HexCer 18:2;O2/16:0;O

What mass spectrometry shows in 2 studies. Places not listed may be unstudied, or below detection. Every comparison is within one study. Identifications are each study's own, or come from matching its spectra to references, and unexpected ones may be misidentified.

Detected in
• latex (Hevea brasiliensis); 1 study
• latex (Hevea guianensis); 1 study
• latex (Hevea pauciflora); 1 study
• latex (Hevea spruceana); 1 study
• stool (Homo sapiens); 1 study